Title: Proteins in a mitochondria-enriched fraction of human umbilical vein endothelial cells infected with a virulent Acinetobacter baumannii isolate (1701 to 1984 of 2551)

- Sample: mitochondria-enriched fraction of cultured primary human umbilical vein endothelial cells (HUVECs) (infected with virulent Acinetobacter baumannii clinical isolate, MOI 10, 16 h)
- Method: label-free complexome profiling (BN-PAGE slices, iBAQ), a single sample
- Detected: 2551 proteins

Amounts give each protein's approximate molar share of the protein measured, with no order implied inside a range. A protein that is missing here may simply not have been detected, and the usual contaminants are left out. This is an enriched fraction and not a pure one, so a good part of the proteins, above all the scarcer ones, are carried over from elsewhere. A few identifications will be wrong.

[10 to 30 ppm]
ABCD3: usual location: peroxisome; ADAM9: usual location: cell membrane and secreted; ADGRL4: usual location: cell membrane; AP1G1: usual location: Golgi and cytoplasmic vesicle; AP2B1: usual location: cell membrane and membrane; AP2M1: usual location: cell membrane and membrane; CAB39: usual location: cytoplasm; CALHM5: usual location: membrane; CLPB: usual location: mitochondrion; CYRIB: usual location: membrane and mitochondrion; DBNL: usual location: cytoplasm and cytoskeleton; DNAJA1: usual location: membrane and cytoplasm; DNAJB11: usual location: endoplasmic reticulum; DOP1B: usual location: early endosome membrane and Golgi; EEA1: usual location: cytoplasm and early endosome membrane.
EML4: usual location: cytoplasm and cytoskeleton; ENO2: usual location: cytoplasm and cell membrane; EPB41L2: usual location: cytoplasm and cytoskeleton; EZR: usual location: apical cell membrane and cell projection; FAF1: usual location: nucleus; FAH; FAM50A: usual location: nucleus; FKBP14: usual location: endoplasmic reticulum; FKBP7: usual location: endoplasmic reticulum; GFPT1; GINS4: usual location: nucleus and chromosome; HIGD1A: usual location: mitochondrion; HSD17B11: usual location: endoplasmic reticulum and lipid droplet; LMAN1: usual location: endoplasmic reticulum and Golgi; LMAN2L: usual location: endoplasmic reticulum and Golgi.
LRRC15: usual location: cell membrane; LYRM4: usual location: mitochondrion and nucleus; LZIC; MCM4: usual location: nucleus and chromosome; MCM6: usual location: nucleus and chromosome; METAP2: usual location: cytoplasm; MRPL49: usual location: mitochondrion; MYG1: usual location: nucleus and nucleoplasm; NDUFB1: usual location: mitochondrion; NDUFB7: usual location: mitochondrion; NDUFV2: usual location: mitochondrion; ODR4: usual location: membrane; OGA: usual location: nucleus and cytoplasm; PCCB: usual location: mitochondrion; PPP2CA/PPP2CB: usual location: cytoplasm and nucleus.
PSMG1: usual location: cytoplasm and endoplasmic reticulum; PSPH: usual location: cytoplasm and cytosol; PTGR1: usual location: cytoplasm; PXN: usual location: cytoplasm and cytoskeleton; PYM1: usual location: cytoplasm and nucleus; RRAS2: usual location: cell membrane and Golgi; SDF2L1: usual location: endoplasmic reticulum; SDHC: usual location: mitochondrion; SNX12: usual location: membrane; STXBP1: usual location: cytoplasm and cytosol; TBC1D15: usual location: cytoplasm; TOMM34: usual location: cytoplasm and mitochondrion; TPD52; TRNT1: usual location: mitochondrion and cytoplasm; UBXN1: usual location: cytoplasm.
WFS1: usual location: endoplasmic reticulum and cytoplasmic vesicle.

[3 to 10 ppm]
ABCB6: usual location: cell membrane and mitochondrion; ABCC4: usual location: basolateral cell membrane and apical cell membrane; ABHD11: usual location: mitochondrion; ABI3: usual location: cytoplasm; ACE: usual location: cell membrane and cytoplasm; ADH5: usual location: cytoplasm; ADK: usual location: nucleus and cytoplasm; AHNAK2: usual location: nucleus; AIMP2: usual location: cytoplasm and cytosol; AIP: usual location: cytoplasm; ALG2: usual location: endoplasmic reticulum.
ARHGAP18: usual location: cytoplasm; ARPC5L: usual location: cytoplasm and cytoskeleton; ATXN10: usual location: cytoplasm and perinuclear region; ATXN2L: usual location: membrane and cytoplasm; AVL9: usual location: recycling endosome and membrane; BCL2L12; BET1: usual location: endoplasmic reticulum and Golgi; BID: usual location: cytoplasm and mitochondrion; BLVRB: usual location: cytoplasm; BPHL: usual location: mitochondrion; BPIFA1: usual location: secreted.
CAPG: usual location: nucleus and cytoplasm; CCAR2: usual location: nucleus and cytoplasm; CCDC51: usual location: mitochondrion; CD276: usual location: membrane; CD82: usual location: cell membrane and cytoplasmic vesicle; CDH13: usual location: cell membrane and cytoplasm; CDK5RAP3: usual location: endoplasmic reticulum and cytoplasm; CEPT1: usual location: endoplasmic reticulum and nucleus; CIAO2B: usual location: nucleus and cytoplasm; CISD2: usual location: endoplasmic reticulum and mitochondrion; CKAP5: usual location: cytoplasm and cytoskeleton.
CLEC14A: usual location: membrane; CLN3: usual location: lysosome and late endosome; CLPTM1L: usual location: endoplasmic reticulum; CLTA: usual location: cytoplasmic vesicle membrane and membrane; CLUH: usual location: cytoplasm and cytoplasmic granule; CMC1: usual location: mitochondrion; CMTM6: usual location: cell membrane and early endosome membrane; COPE: usual location: cytoplasm and Golgi; CROCC: usual location: cytoplasm and cytoskeleton; CTSA: usual location: lysosome; CTSZ: usual location: lysosome.
CUL1; CUL2: usual location: nucleus; CUL4B: usual location: cytoplasm and nucleus; CUL5: usual location: nucleus; CYFIP1: usual location: cytoplasm and perinuclear region; CYP20A1: usual location: membrane; CYRIA: usual location: membrane; DARS2: usual location: mitochondrion; DES: usual location: cytoplasm and myofibril; DGKA: usual location: cytoplasm and cytosol; DHRS1: usual location: endoplasmic reticulum.
DNAJC10: usual location: endoplasmic reticulum; DNAJC19: usual location: mitochondrion; DNASE1L1: usual location: endoplasmic reticulum; DPAGT1: usual location: endoplasmic reticulum; DPP9: usual location: cytoplasm and cytosol; DPY19L1: usual location: endoplasmic reticulum; DSG4: usual location: cell membrane and cell junction; DYNC1I2: usual location: cytoplasm and cytoskeleton; ECSIT: usual location: cytoplasm and nucleus; EIF3M: usual location: cytoplasm; EMC3: usual location: endoplasmic reticulum.
EPHB2: usual location: cell membrane and cell projection; ERLIN1: usual location: endoplasmic reticulum; ERLIN2: usual location: endoplasmic reticulum; EXD2: usual location: mitochondrion and nucleus; EXOSC6: usual location: cytoplasm and nucleus; EXOSC9: usual location: cytoplasm and nucleus; FAF2: usual location: cytoplasm and lipid droplet; FAM98B: usual location: nucleus and cytoplasm; FDXR: usual location: mitochondrion; FERMT3: usual location: cell projection and podosome; FLII: usual location: nucleus and cytoplasm.
FMNL2: usual location: cytoplasm; FXR1: usual location: cytoplasm and cytoplasmic ribonucleoprotein granule; GBP1: usual location: cytoplasmic vesicle membrane and Golgi; GNA13: usual location: cell membrane and melanosome; GOLPH3: usual location: Golgi and mitochondrion; GPR180: usual location: membrane; H1-10: usual location: nucleus and chromosome; HARS2: usual location: mitochondrion; HDHD3; HK2: usual location: mitochondrion and cytoplasm; HSP90AB2P: usual location: cytoplasm.
IARS1: usual location: cytoplasm and cytosol; IFI16: usual location: nucleus and cytoplasm; ILKAP: usual location: cytoplasm; IPO4: usual location: cytoplasm and nucleus; IRGQ: usual location: lysosome and cytoplasmic vesicle; ISCA2: usual location: mitochondrion; JUP: usual location: cell junction and adherens junction; KPNA1/KPNA5: usual location: cytoplasm and nucleus; KPNA3: usual location: cytoplasm and nucleus; KPNA4: usual location: cytoplasm and nucleus; LACTB2: usual location: mitochondrion.
LAMB1: usual location: secreted and extracellular space; LARP1: usual location: cytoplasm and cytoplasmic granule; LNPEP: usual location: cell membrane and secreted; MAN2B1: usual location: lysosome; MAP1B: usual location: cytoplasm and cytoskeleton; MARS1: usual location: cytoplasm and cytosol; MCM5: usual location: nucleus and chromosome; ME3: usual location: mitochondrion; METTL15: usual location: mitochondrion; MGP: usual location: secreted; MLYCD: usual location: cytoplasm and mitochondrion.
MMRN2: usual location: secreted and extracellular space; MOB1B/MOB1A: usual location: cytoplasm and nucleus; MRM3: usual location: mitochondrion; MRPL20: usual location: mitochondrion; MRPL47: usual location: mitochondrion; MRPS9: usual location: mitochondrion; MSRB2: usual location: mitochondrion; MT-ND5: usual location: mitochondrion; NAGA: usual location: lysosome; NARS2: usual location: mitochondrion; NCKAP1: usual location: cell membrane and cell projection.
NDUFA11: usual location: mitochondrion; NDUFA2: usual location: mitochondrion; NDUFA5: usual location: mitochondrion; NDUFAF4: usual location: mitochondrion and membrane; NDUFAF5: usual location: mitochondrion; NEMF: usual location: cytoplasm and cytosol; NMD3: usual location: cytoplasm and nucleus; NRDC: usual location: mitochondrion and cell projection; NSUN2: usual location: nucleus and nucleolus; NT5DC2: usual location: cytoplasm; NT5DC3.
NUCKS1: usual location: nucleus and chromosome; NUDT21: usual location: nucleus and cytoplasm; OXSM: usual location: mitochondrion; OXSR1: usual location: cytoplasm; P3H4: usual location: endoplasmic reticulum; PABPN1: usual location: nucleus and cytoplasm; PACSIN2: usual location: cytoplasm and cytoskeleton; PAFAH1B3: usual location: cytoplasm; PAM16: usual location: mitochondrion; PAPOLA/PAPOLB: usual location: cytoplasm and nucleus; PBDC1.
PC: usual location: mitochondrion; PCYOX1L: usual location: secreted; PCYT1A/PCYT1B: usual location: cytoplasm and cytosol; PDCD4: usual location: nucleus and cytoplasm; PEF1: usual location: cytoplasm and endoplasmic reticulum; PEX16: usual location: peroxisome; PI4K2A: usual location: Golgi and membrane raft; PKN2: usual location: cytoplasm and nucleus; PLA2G4A: usual location: cytoplasm and Golgi; PLAA: usual location: nucleus and cytoplasm; PLCB3: usual location: cytoplasm and membrane.
PLPP3: usual location: cell membrane and basolateral cell membrane; PLXNA2: usual location: cell membrane; PPP1CB: usual location: cytoplasm and nucleus; PPP4C: usual location: cytoplasm and nucleus; PRPS1/PRPS1L1; PRPSAP1; PSMD14; PTDSS2: usual location: endoplasmic reticulum; PTPMT1: usual location: mitochondrion; PUDP; PWP1: usual location: nucleus and nucleolus.
PXMP2: usual location: peroxisome; PYCARD: usual location: cytoplasm and inflammasome; RAB9A: usual location: cell membrane and endoplasmic reticulum; RABL3; RBX1: usual location: cytoplasm and nucleus; RECQL: usual location: nucleus; RETSAT: usual location: endoplasmic reticulum; RHOT2: usual location: mitochondrion; ROMO1: usual location: mitochondrion; SCD: usual location: endoplasmic reticulum; SELE: usual location: cell membrane.
SERPINB8: usual location: cytoplasm; SGPP1: usual location: endoplasmic reticulum and cell membrane; SH3GLB2: usual location: cytoplasm; SLC12A2: usual location: basolateral cell membrane; SLC25A17: usual location: cytoplasm and peroxisome; SLC35F2: usual location: membrane; SLC37A4: usual location: endoplasmic reticulum; SLC44A1: usual location: cell membrane and mitochondrion; SLK: usual location: cytoplasm; SMC1A: usual location: nucleus and chromosome; SMYD5: usual location: cytoplasm.
SNX6: usual location: early endosome and early endosome membrane; SRRT: usual location: nucleus and nucleoplasm; SRXN1: usual location: cytoplasm; STIM1: usual location: cell membrane and endoplasmic reticulum; STING1: usual location: endoplasmic reticulum and cytoplasm; STT3B: usual location: endoplasmic reticulum; SUMF2: usual location: endoplasmic reticulum; SUPV3L1: usual location: nucleus and mitochondrion; TACO1: usual location: mitochondrion; TACSTD2: usual location: membrane; TBCA: usual location: cytoplasm and cytoskeleton.
TBRG4: usual location: mitochondrion; TCEA1/TCEA2: usual location: nucleus; TCERG1: usual location: nucleus; TFB1M: usual location: mitochondrion; TIGAR: usual location: cytoplasm and nucleus; TIPRL: usual location: cytoplasm; TJP2: usual location: cell junction and adherens junction; TK2: usual location: mitochondrion; TMTC3: usual location: membrane and endoplasmic reticulum; TP53I3; TRMT61B: usual location: mitochondrion.
TSFM: usual location: mitochondrion; TTC1; TTLL12: usual location: cytoplasm and midbody; TUBA4A: usual location: cytoplasm and cytoskeleton; UPF1: usual location: cytoplasm and p-body; UQCRH: usual location: mitochondrion; USP9X: usual location: cytoplasm and cytosol; VAMP7: usual location: cytoplasmic vesicle and secretory vesicle membrane; VARS2; VTI1B: usual location: early endosome membrane and late endosome membrane; WASF2: usual location: cytoplasm and cytoskeleton.
WDR64; XPO1: usual location: cytoplasm and nucleus; ZDHHC20: usual location: Golgi and cell membrane.